# Indican

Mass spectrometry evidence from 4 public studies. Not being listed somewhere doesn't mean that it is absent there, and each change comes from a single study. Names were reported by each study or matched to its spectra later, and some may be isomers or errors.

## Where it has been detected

  pancreas (Homo sapiens); 1 study
  blood serum (Homo sapiens); 1 study
  blood plasma (Mus musculus); 1 study
  feces (Mus musculus); 1 study

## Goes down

  high-cellulose purified diet with 1.9% inulin vs low-fiber purified diet, both with anti-PD-1 [feces of female C57BL/6J mice bearing subcutaneous tumors]: 1.6-fold (n=6)
  high-cellulose purified diet with 8% inulin vs low-fiber purified diet, both with anti-PD-1 [feces of female C57BL/6J mice bearing subcutaneous tumors]: 1.6-fold (n=6)